# FAHD1 – Acylpyruvase FAHD1, mitochondrial, Sus scrofa [A0A287BCW7]

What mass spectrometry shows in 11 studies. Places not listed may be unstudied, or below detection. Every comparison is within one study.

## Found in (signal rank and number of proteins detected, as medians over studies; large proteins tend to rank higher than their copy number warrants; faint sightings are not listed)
  sperm — rank 680 of 1300 (1 study)
  liver — rank 1300 of 3700 (2 studies, 960 to 1600)
  anterior pituitary cells — rank 2400 of 6400 (1 study)
  kidney — rank 1700 of 3300 (1 study)
  pancreatic ductal organoids — rank 2800 of 8300 (1 study)
  cerebral cortex — rank 2100 of 4600 (1 study)
  granulosa cells — rank 2000 of 3100 (1 study)
  pituitary gland — rank 3000 of 6400 (1 study)
  longissimus dorsi muscle — rank 2700 of 5100 (1 study)
  caudate nucleus — rank 2700 of 5100 (1 study)
  pancreas — rank 3400 of 6000 (1 study)

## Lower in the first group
  longissimus dorsi muscle of small-body Lijiang pigs; 6 months vs 0 months old, small-body Lijiang pigs: 2.1-fold (n=3)